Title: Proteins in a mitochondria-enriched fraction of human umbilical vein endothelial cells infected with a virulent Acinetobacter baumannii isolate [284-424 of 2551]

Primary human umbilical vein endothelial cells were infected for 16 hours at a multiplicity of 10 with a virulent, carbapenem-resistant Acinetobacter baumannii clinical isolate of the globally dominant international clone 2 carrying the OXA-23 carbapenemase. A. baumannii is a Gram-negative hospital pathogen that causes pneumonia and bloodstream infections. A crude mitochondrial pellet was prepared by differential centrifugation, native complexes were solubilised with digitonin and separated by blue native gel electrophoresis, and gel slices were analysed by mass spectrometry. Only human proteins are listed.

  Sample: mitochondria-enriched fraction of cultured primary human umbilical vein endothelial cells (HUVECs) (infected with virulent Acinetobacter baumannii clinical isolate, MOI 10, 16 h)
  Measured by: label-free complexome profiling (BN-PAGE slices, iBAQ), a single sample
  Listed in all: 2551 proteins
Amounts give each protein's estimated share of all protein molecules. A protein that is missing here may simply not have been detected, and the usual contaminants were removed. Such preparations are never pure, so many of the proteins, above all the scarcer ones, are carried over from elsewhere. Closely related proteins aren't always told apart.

{"Gene": "CCT2", "Protein id": "P78371", "Name": "T-complex protein 1 subunit beta", "Amount (ppm)": 540, "Usual location": "cytoplasm"}
{"Gene": "SDHA", "Protein id": "P31040", "Name": "Succinate dehydrogenase [ubiquinone] flavoprotein subunit, mitochondrial", "Amount (ppm)": 530, "Usual location": "mitochondrion"}
{"Gene": "PRDX4", "Protein id": "Q13162", "Name": "Peroxiredoxin-4", "Amount (ppm)": 530, "Usual location": "cytoplasm and endoplasmic reticulum"}
{"Gene": "MTCH2", "Protein id": "Q9Y6C9", "Name": "Mitochondrial carrier homolog 2", "Amount (ppm)": 530, "Usual location": "mitochondrion"}
{"Gene": "ARPC5", "Protein id": "O15511", "Name": "Actin-related protein 2/3 complex subunit 5", "Amount (ppm)": 530, "Usual location": "cytoplasm and cytoskeleton"}
{"Gene": "RPS17", "Protein id": "P08708", "Name": "Small ribosomal subunit protein eS17", "Amount (ppm)": 530, "Usual location": "cytoplasm and nucleus"}
{"Gene": "PLS3", "Protein id": "P13797", "Name": "Plastin-3", "Amount (ppm)": 530, "Usual location": "cytoplasm"}
{"Gene": "DLD", "Protein id": "P09622", "Name": "Dihydrolipoyl dehydrogenase, mitochondrial", "Amount (ppm)": 520, "Usual location": "mitochondrion and nucleus"}
{"Gene": "TIMM44", "Protein id": "O43615", "Name": "Mitochondrial import inner membrane translocase subunit TIM44", "Amount (ppm)": 520, "Usual location": "mitochondrion"}
{"Gene": "CRIP2", "Protein id": "P52943", "Name": "Cysteine-rich protein 2", "Amount (ppm)": 520, "Usual location": ""}
{"Gene": "EHD1", "Protein id": "Q9H4M9", "Name": "EH domain-containing protein 1", "Amount (ppm)": 520, "Usual location": "recycling endosome membrane and early endosome membrane"}
{"Gene": "CAPZA1", "Protein id": "P52907", "Name": "F-actin-capping protein subunit alpha-1", "Amount (ppm)": 520, "Usual location": "cytoplasm and cytoskeleton"}
{"Gene": "VCL", "Protein id": "P18206", "Name": "Vinculin", "Amount (ppm)": 520, "Usual location": "cell membrane and cell junction"}
{"Gene": "H4C1", "Protein id": "P62805", "Name": "Histone H4", "Amount (ppm)": 510, "Usual location": "nucleus and chromosome"}
{"Gene": "CCT3", "Protein id": "P49368", "Name": "T-complex protein 1 subunit gamma", "Amount (ppm)": 510, "Usual location": "cytoplasm"}
{"Gene": "PLOD2", "Protein id": "E7ETU9", "Name": "Procollagen-lysine,2-oxoglutarate 5-dioxygenase 2", "Amount (ppm)": 510, "Usual location": ""}
{"Gene": "RPL3", "Protein id": "P39023", "Name": "Large ribosomal subunit protein uL3", "Amount (ppm)": 500, "Usual location": "nucleus and nucleolus"}
{"Gene": "RPLP0/RPLP0P6", "Protein id": "P05388", "Name": "Large ribosomal subunit protein uL10", "Amount (ppm)": 500, "Usual location": "nucleus and cytoplasm"}
{"Gene": "DDX39B", "Protein id": "Q13838", "Name": "Spliceosome RNA helicase DDX39B", "Amount (ppm)": 500, "Usual location": "nucleus and cytoplasm"}
{"Gene": "XRCC5", "Protein id": "P13010", "Name": "X-ray repair cross-complementing protein 5", "Amount (ppm)": 500, "Usual location": "nucleus and nucleolus"}
{"Gene": "PHB1", "Protein id": "P35232", "Name": "Prohibitin 1", "Amount (ppm)": 500, "Usual location": "mitochondrion and nucleus"}
{"Gene": "PAICS", "Protein id": "P22234", "Name": "Bifunctional phosphoribosylaminoimidazole carboxylase/phosphoribosylaminoimidazole succinocarboxamide synthetase", "Amount (ppm)": 490, "Usual location": ""}
{"Gene": "MGST2", "Protein id": "Q99735", "Name": "Microsomal glutathione S-transferase 2", "Amount (ppm)": 490, "Usual location": "endoplasmic reticulum and microsome membrane"}
{"Gene": "LRRC59", "Protein id": "Q96AG4", "Name": "Leucine-rich repeat-containing protein 59", "Amount (ppm)": 490, "Usual location": "microsome membrane and endoplasmic reticulum"}
{"Gene": "PABPC1", "Protein id": "P11940", "Name": "Polyadenylate-binding protein 1", "Amount (ppm)": 490, "Usual location": "cytoplasm and stress granule"}
{"Gene": "MIF", "Protein id": "P14174", "Name": "Macrophage migration inhibitory factor", "Amount (ppm)": 490, "Usual location": "secreted and cytoplasm"}
{"Gene": "RHOC", "Protein id": "P08134", "Name": "Rho-related GTP-binding protein RhoC", "Amount (ppm)": 480, "Usual location": "cell membrane and cleavage furrow"}
{"Gene": "UBE2L3", "Protein id": "P68036", "Name": "Ubiquitin-conjugating enzyme E2 L3", "Amount (ppm)": 480, "Usual location": "nucleus and cytoplasm"}
{"Gene": "PA2G4", "Protein id": "Q9UQ80", "Name": "Proliferation-associated protein 2G4", "Amount (ppm)": 480, "Usual location": "cytoplasm and nucleus"}
{"Gene": "YWHAQ", "Protein id": "P27348", "Name": "14-3-3 protein theta", "Amount (ppm)": 480, "Usual location": "cytoplasm"}
{"Gene": "ARF4", "Protein id": "P18085", "Name": "ADP-ribosylation factor 4", "Amount (ppm)": 470, "Usual location": "Golgi and membrane"}
{"Gene": "SRI", "Protein id": "P30626", "Name": "Sorcin", "Amount (ppm)": 470, "Usual location": "cytoplasm and sarcoplasmic reticulum membrane"}
{"Gene": "LYRM7", "Protein id": "Q5U5X0", "Name": "Complex III assembly factor LYRM7", "Amount (ppm)": 470, "Usual location": "mitochondrion"}
{"Gene": "KGD4", "Protein id": "P82909", "Name": "Alpha-ketoglutarate dehydrogenase component 4", "Amount (ppm)": 470, "Usual location": "mitochondrion"}
{"Gene": "STOML2", "Protein id": "Q9UJZ1", "Name": "Stomatin-like protein 2, mitochondrial", "Amount (ppm)": 460, "Usual location": "cell membrane and mitochondrion"}
{"Gene": "PSMB4", "Protein id": "P28070", "Name": "Proteasome subunit beta type-4", "Amount (ppm)": 460, "Usual location": "cytoplasm and nucleus"}
{"Gene": "CALU", "Protein id": "O43852", "Name": "Calumenin", "Amount (ppm)": 460, "Usual location": "endoplasmic reticulum and Golgi"}
{"Gene": "CAP1", "Protein id": "Q01518", "Name": "Adenylyl cyclase-associated protein 1", "Amount (ppm)": 450, "Usual location": "cell membrane"}
{"Gene": "TPI1", "Protein id": "P60174", "Name": "Triosephosphate isomerase", "Amount (ppm)": 450, "Usual location": "cytoplasm"}
{"Gene": "OTUB1", "Protein id": "Q96FW1", "Name": "Ubiquitin thioesterase OTUB1", "Amount (ppm)": 450, "Usual location": "cytoplasm"}
{"Gene": "NUDC", "Protein id": "Q9Y266", "Name": "Nuclear migration protein nudC", "Amount (ppm)": 440, "Usual location": "cytoplasm and cytoskeleton"}
{"Gene": "SUCLG2", "Protein id": "Q96I99", "Name": "Succinate--CoA ligase [GDP-forming] subunit beta, mitochondrial", "Amount (ppm)": 440, "Usual location": "mitochondrion"}
{"Gene": "BCAP31", "Protein id": "P51572", "Name": "B-cell receptor-associated protein 31", "Amount (ppm)": 440, "Usual location": "endoplasmic reticulum"}
{"Gene": "FKBP1A", "Protein id": "P62942", "Name": "Peptidyl-prolyl cis-trans isomerase FKBP1A", "Amount (ppm)": 440, "Usual location": "cytoplasm and cytosol"}
{"Gene": "TXNDC12", "Protein id": "O95881", "Name": "Thioredoxin domain-containing protein 12", "Amount (ppm)": 430, "Usual location": "endoplasmic reticulum"}
{"Gene": "OCIAD2", "Protein id": "Q56VL3", "Name": "OCIA domain-containing protein 2", "Amount (ppm)": 430, "Usual location": "endosome and mitochondrion"}
{"Gene": "CNN3", "Protein id": "Q15417", "Name": "Calponin-3", "Amount (ppm)": 430, "Usual location": ""}
{"Gene": "RALB", "Protein id": "P11234", "Name": "Ras-related protein Ral-B", "Amount (ppm)": 430, "Usual location": "cell membrane and midbody"}
{"Gene": "FLNA", "Protein id": "P21333", "Name": "Filamin-A", "Amount (ppm)": 430, "Usual location": "cytoplasm and cell cortex"}
{"Gene": "CDC37", "Protein id": "Q16543", "Name": "Hsp90 co-chaperone Cdc37", "Amount (ppm)": 430, "Usual location": "cytoplasm"}
{"Gene": "MYDGF", "Protein id": "Q969H8", "Name": "Myeloid-derived growth factor", "Amount (ppm)": 430, "Usual location": "secreted and endoplasmic reticulum"}
{"Gene": "RPL5", "Protein id": "P46777", "Name": "Large ribosomal subunit protein uL18", "Amount (ppm)": 430, "Usual location": "cytoplasm and nucleus"}
{"Gene": "WDR1", "Protein id": "O75083", "Name": "WD repeat-containing protein 1", "Amount (ppm)": 420, "Usual location": "cytoplasm and cytoskeleton"}
{"Gene": "RAP2B", "Protein id": "P61225", "Name": "Ras-related protein Rap-2b", "Amount (ppm)": 420, "Usual location": "recycling endosome membrane"}
{"Gene": "ITGA5", "Protein id": "P08648", "Name": "Integrin alpha-5", "Amount (ppm)": 420, "Usual location": "cell membrane and cell junction"}
{"Gene": "F11R", "Protein id": "Q9Y624", "Name": "Junctional adhesion molecule A", "Amount (ppm)": 420, "Usual location": "cell junction and tight junction"}
{"Gene": "CANX", "Protein id": "P27824", "Name": "Calnexin", "Amount (ppm)": 420, "Usual location": "endoplasmic reticulum and mitochondrion"}
{"Gene": "PSMB2", "Protein id": "P49721", "Name": "Proteasome subunit beta type-2", "Amount (ppm)": 420, "Usual location": "cytoplasm and nucleus"}
{"Gene": "GSTK1", "Protein id": "Q9Y2Q3", "Name": "Glutathione S-transferase kappa 1", "Amount (ppm)": 420, "Usual location": "peroxisome"}
{"Gene": "DDOST", "Protein id": "P39656", "Name": "Dolichyl-diphosphooligosaccharide--protein glycosyltransferase 48 kDa subunit", "Amount (ppm)": 410, "Usual location": "endoplasmic reticulum"}
{"Gene": "RAB5A", "Protein id": "P20339", "Name": "Ras-related protein Rab-5A", "Amount (ppm)": 410, "Usual location": "cell membrane and early endosome membrane"}
{"Gene": "CAPRIN1", "Protein id": "Q14444", "Name": "Caprin-1", "Amount (ppm)": 410, "Usual location": "cytoplasm and cytoplasmic ribonucleoprotein granule"}
{"Gene": "PARK7", "Protein id": "Q99497", "Name": "Parkinson disease protein 7", "Amount (ppm)": 410, "Usual location": "cell membrane and cytoplasm"}
{"Gene": "TOMM20", "Protein id": "Q15388", "Name": "Mitochondrial import receptor subunit TOM20 homolog", "Amount (ppm)": 410, "Usual location": "mitochondrion"}
{"Gene": "ATP5ME", "Protein id": "P56385", "Name": "ATP synthase F(0) complex subunit e, mitochondrial", "Amount (ppm)": 410, "Usual location": "mitochondrion"}
{"Gene": "B2M", "Protein id": "P61769", "Name": "Beta-2-microglobulin", "Amount (ppm)": 410, "Usual location": "secreted and cell surface"}
{"Gene": "FKBP2", "Protein id": "P26885", "Name": "Peptidyl-prolyl cis-trans isomerase FKBP2", "Amount (ppm)": 410, "Usual location": "endoplasmic reticulum"}
{"Gene": "SSB", "Protein id": "P05455", "Name": "Lupus La protein", "Amount (ppm)": 400, "Usual location": "nucleus"}
{"Gene": "RPL15", "Protein id": "P61313", "Name": "Large ribosomal subunit protein eL15", "Amount (ppm)": 400, "Usual location": "cytoplasm"}
{"Gene": "FAHD1", "Protein id": "Q6P587", "Name": "Oxaloacetate tautomerase FAHD1, mitochondrial", "Amount (ppm)": 400, "Usual location": "mitochondrion and cytoplasm"}
{"Gene": "SSR1", "Protein id": "P43307", "Name": "Translocon-associated protein subunit alpha", "Amount (ppm)": 400, "Usual location": "endoplasmic reticulum"}
{"Gene": "EIF2S3/EIF2S3B", "Protein id": "P41091", "Name": "Eukaryotic translation initiation factor 2 subunit 3", "Amount (ppm)": 400, "Usual location": "cytoplasm and cytosol"}
{"Gene": "CD151", "Protein id": "P48509", "Name": "CD151 antigen", "Amount (ppm)": 400, "Usual location": "cell membrane"}
{"Gene": "SLC16A3", "Protein id": "O15427", "Name": "Monocarboxylate transporter 4", "Amount (ppm)": 400, "Usual location": "cell membrane and basolateral cell membrane"}
{"Gene": "NCEH1", "Protein id": "Q6PIU2", "Name": "Neutral cholesterol ester hydrolase 1", "Amount (ppm)": 400, "Usual location": "cell membrane and microsome"}
{"Gene": "RTN4", "Protein id": "Q9NQC3", "Name": "Reticulon-4", "Amount (ppm)": 390, "Usual location": "endoplasmic reticulum and cell membrane"}
{"Gene": "ENG", "Protein id": "P17813", "Name": "Endoglin", "Amount (ppm)": 390, "Usual location": "cell membrane"}
{"Gene": "DBN1", "Protein id": "Q16643", "Name": "Drebrin", "Amount (ppm)": 390, "Usual location": "cytoplasm and cell projection"}
{"Gene": "RPL18A", "Protein id": "Q02543", "Name": "Large ribosomal subunit protein eL20", "Amount (ppm)": 390, "Usual location": "cytoplasm"}
{"Gene": "ZYX", "Protein id": "Q15942", "Name": "Zyxin", "Amount (ppm)": 390, "Usual location": "cytoplasm and cytoskeleton"}
{"Gene": "RPL7", "Protein id": "P18124", "Name": "Large ribosomal subunit protein uL30", "Amount (ppm)": 390, "Usual location": "cytoplasm"}
{"Gene": "PECAM1", "Protein id": "P16284", "Name": "Platelet endothelial cell adhesion molecule", "Amount (ppm)": 390, "Usual location": "cell membrane and membrane raft"}
{"Gene": "BZW1", "Protein id": "Q7L1Q6", "Name": "eIF5-mimic protein 2", "Amount (ppm)": 390, "Usual location": ""}
{"Gene": "S100A13", "Protein id": "Q99584", "Name": "Protein S100-A13", "Amount (ppm)": 390, "Usual location": "cytoplasm and secreted"}
{"Gene": "COX5A", "Protein id": "P20674", "Name": "Cytochrome c oxidase subunit 5A, mitochondrial", "Amount (ppm)": 390, "Usual location": "mitochondrion"}
{"Gene": "ACADVL", "Protein id": "P49748", "Name": "Very long-chain specific acyl-CoA dehydrogenase, mitochondrial", "Amount (ppm)": 390, "Usual location": "mitochondrion"}
{"Gene": "UBA1", "Protein id": "P22314", "Name": "Ubiquitin-like modifier-activating enzyme 1", "Amount (ppm)": 380, "Usual location": "cytoplasm and mitochondrion"}
{"Gene": "PITRM1", "Protein id": "Q5JRX3", "Name": "Presequence protease, mitochondrial", "Amount (ppm)": 380, "Usual location": "mitochondrion"}
{"Gene": "PSMA5", "Protein id": "P28066", "Name": "Proteasome subunit alpha type-5", "Amount (ppm)": 380, "Usual location": "cytoplasm and nucleus"}
{"Gene": "TMED10", "Protein id": "P49755", "Name": "Transmembrane emp24 domain-containing protein 10", "Amount (ppm)": 380, "Usual location": "endoplasmic reticulum and Golgi"}
{"Gene": "OGDH", "Protein id": "Q02218", "Name": "2-oxoglutarate dehydrogenase complex component E1", "Amount (ppm)": 370, "Usual location": "mitochondrion and nucleus"}
{"Gene": "LMAN2", "Protein id": "Q12907", "Name": "Vesicular integral-membrane protein VIP36", "Amount (ppm)": 370, "Usual location": "endoplasmic reticulum and Golgi"}
{"Gene": "RRAS", "Protein id": "P10301", "Name": "Ras-related protein R-Ras", "Amount (ppm)": 370, "Usual location": "cell membrane"}
{"Gene": "ARHGDIB", "Protein id": "P52566", "Name": "Rho GDP-dissociation inhibitor 2", "Amount (ppm)": 370, "Usual location": "cytoplasm and cytosol"}
{"Gene": "MYOF", "Protein id": "Q9NZM1", "Name": "Myoferlin", "Amount (ppm)": 370, "Usual location": "cell membrane and nucleus"}
{"Gene": "TPM4", "Protein id": "P67936", "Name": "Tropomyosin alpha-4 chain", "Amount (ppm)": 360, "Usual location": "cytoplasm and cytoskeleton"}
{"Gene": "CCT4", "Protein id": "P50991", "Name": "T-complex protein 1 subunit delta", "Amount (ppm)": 360, "Usual location": "cytoplasm and melanosome"}
{"Gene": "EIF4H", "Protein id": "Q15056", "Name": "Eukaryotic translation initiation factor 4H", "Amount (ppm)": 360, "Usual location": "cytoplasm and perinuclear region"}
{"Gene": "PNP", "Protein id": "P00491", "Name": "Purine nucleoside phosphorylase", "Amount (ppm)": 360, "Usual location": "cytoplasm"}
{"Gene": "ILF2", "Protein id": "Q12905", "Name": "Interleukin enhancer-binding factor 2", "Amount (ppm)": 360, "Usual location": "nucleus and nucleolus"}
{"Gene": "CCT5", "Protein id": "P48643", "Name": "T-complex protein 1 subunit epsilon", "Amount (ppm)": 360, "Usual location": "cytoplasm and cytoskeleton"}
{"Gene": "IKBIP", "Protein id": "Q70UQ0", "Name": "Inhibitor of nuclear factor kappa-B kinase-interacting protein", "Amount (ppm)": 360, "Usual location": "endoplasmic reticulum"}
{"Gene": "ARPC2", "Protein id": "O15144", "Name": "Actin-related protein 2/3 complex subunit 2", "Amount (ppm)": 360, "Usual location": "cytoplasm and cytoskeleton"}
{"Gene": "ANP32B", "Protein id": "Q92688", "Name": "Acidic leucine-rich nuclear phosphoprotein 32 family member B", "Amount (ppm)": 360, "Usual location": "nucleus and cytoplasm"}
{"Gene": "HNRNPH1", "Protein id": "P31943", "Name": "Heterogeneous nuclear ribonucleoprotein H", "Amount (ppm)": 360, "Usual location": "nucleus and nucleoplasm"}
{"Gene": "UQCRQ", "Protein id": "O14949", "Name": "Cytochrome b-c1 complex subunit 8", "Amount (ppm)": 360, "Usual location": "mitochondrion"}
{"Gene": "TOMM40", "Protein id": "O96008", "Name": "Mitochondrial import receptor subunit TOM40 homolog", "Amount (ppm)": 360, "Usual location": "mitochondrion"}
{"Gene": "MRPL11", "Protein id": "Q9Y3B7", "Name": "Large ribosomal subunit protein uL11m", "Amount (ppm)": 350, "Usual location": "mitochondrion"}
{"Gene": "PRDX2", "Protein id": "P32119", "Name": "Peroxiredoxin-2", "Amount (ppm)": 350, "Usual location": "cytoplasm"}
{"Gene": "DTYMK", "Protein id": "P23919", "Name": "Thymidylate kinase", "Amount (ppm)": 350, "Usual location": ""}
{"Gene": "RAB14", "Protein id": "P61106", "Name": "Ras-related protein Rab-14", "Amount (ppm)": 350, "Usual location": "recycling endosome and early endosome membrane"}
{"Gene": "STIP1", "Protein id": "P31948", "Name": "Stress-induced-phosphoprotein 1", "Amount (ppm)": 350, "Usual location": "cytoplasm and nucleus"}
{"Gene": "ACLY", "Protein id": "P53396", "Name": "ATP-citrate synthase", "Amount (ppm)": 350, "Usual location": "cytoplasm and cytosol"}
{"Gene": "CNRIP1", "Protein id": "Q96F85", "Name": "CB1 cannabinoid receptor-interacting protein 1", "Amount (ppm)": 350, "Usual location": ""}
{"Gene": "PTGES3", "Protein id": "Q15185", "Name": "Prostaglandin E synthase 3", "Amount (ppm)": 350, "Usual location": "cytoplasm"}
{"Gene": "MRPL14", "Protein id": "Q6P1L8", "Name": "Large ribosomal subunit protein uL14m", "Amount (ppm)": 340, "Usual location": "mitochondrion"}
{"Gene": "TFG", "Protein id": "C9JTY3", "Name": "Protein TFG", "Amount (ppm)": 340, "Usual location": ""}
{"Gene": "CNN2", "Protein id": "Q99439", "Name": "Calponin-2", "Amount (ppm)": 340, "Usual location": ""}
{"Gene": "RPL6", "Protein id": "Q02878", "Name": "Large ribosomal subunit protein eL6", "Amount (ppm)": 340, "Usual location": "cytoplasm and cytosol"}
{"Gene": "RUVBL1", "Protein id": "Q9Y265", "Name": "RuvB-like 1", "Amount (ppm)": 340, "Usual location": "nucleus and nucleoplasm"}
{"Gene": "TLN1", "Protein id": "Q9Y490", "Name": "Talin-1", "Amount (ppm)": 340, "Usual location": "cell projection and ruffle membrane"}
{"Gene": "SOD1", "Protein id": "P00441", "Name": "Superoxide dismutase [Cu-Zn]", "Amount (ppm)": 330, "Usual location": "cytoplasm and nucleus"}
{"Gene": "MPDU1", "Protein id": "O75352", "Name": "Mannose-P-dolichol utilization defect 1 protein", "Amount (ppm)": 330, "Usual location": "membrane"}
{"Gene": "SLC25A22", "Protein id": "Q9H936", "Name": "Mitochondrial glutamate carrier 1", "Amount (ppm)": 330, "Usual location": "mitochondrion"}
{"Gene": "ELOB", "Protein id": "Q15370", "Name": "Elongin-B", "Amount (ppm)": 330, "Usual location": "nucleus"}
{"Gene": "SLC2A1", "Protein id": "P11166", "Name": "Solute carrier family 2, facilitated glucose transporter member 1", "Amount (ppm)": 330, "Usual location": "cell membrane and melanosome"}
{"Gene": "SUCLA2", "Protein id": "Q9P2R7", "Name": "Succinate--CoA ligase [ADP-forming] subunit beta, mitochondrial", "Amount (ppm)": 330, "Usual location": "mitochondrion"}
{"Gene": "RDH11", "Protein id": "Q8TC12", "Name": "Retinol dehydrogenase 11", "Amount (ppm)": 330, "Usual location": "endoplasmic reticulum"}
{"Gene": "GOT2", "Protein id": "P00505", "Name": "Aspartate aminotransferase, mitochondrial", "Amount (ppm)": 330, "Usual location": "mitochondrion and cell membrane"}
{"Gene": "MYH9", "Protein id": "P35579", "Name": "Myosin-9", "Amount (ppm)": 330, "Usual location": "cytoplasm and cytoskeleton"}
{"Gene": "SEC61B", "Protein id": "P60468", "Name": "Protein transport protein Sec61 subunit beta", "Amount (ppm)": 330, "Usual location": "endoplasmic reticulum"}
{"Gene": "RAB8A", "Protein id": "P61006", "Name": "Ras-related protein Rab-8A", "Amount (ppm)": 330, "Usual location": "cell membrane and Golgi"}
{"Gene": "ATP5PB", "Protein id": "P24539", "Name": "ATP synthase peripheral stalk subunit b, mitochondrial", "Amount (ppm)": 330, "Usual location": "mitochondrion"}
{"Gene": "SEC11A", "Protein id": "P67812", "Name": "Signal peptidase complex catalytic subunit SEC11A", "Amount (ppm)": 330, "Usual location": "endoplasmic reticulum"}
{"Gene": "PMPCA", "Protein id": "Q10713", "Name": "Mitochondrial-processing peptidase subunit alpha", "Amount (ppm)": 330, "Usual location": "mitochondrion"}
{"Gene": "SLC35A4", "Protein id": "L0R6Q1", "Name": "SLC35A4 upstream open reading frame protein", "Amount (ppm)": 330, "Usual location": "mitochondrion"}
{"Gene": "TMEM256", "Protein id": "Q8N2U0", "Name": "Transmembrane protein 256", "Amount (ppm)": 320, "Usual location": "membrane"}
{"Gene": "AIFM1", "Protein id": "O95831", "Name": "Apoptosis-inducing factor 1, mitochondrial", "Amount (ppm)": 320, "Usual location": "mitochondrion and cytoplasm"}
{"Gene": "RHOG", "Protein id": "P84095", "Name": "Rho-related GTP-binding protein RhoG", "Amount (ppm)": 320, "Usual location": "cell membrane"}
{"Gene": "CYCS", "Protein id": "P99999", "Name": "Cytochrome c", "Amount (ppm)": 320, "Usual location": "mitochondrion"}
{"Gene": "FSCN1", "Protein id": "Q16658", "Name": "Fascin", "Amount (ppm)": 320, "Usual location": "cytoplasm and cytosol"}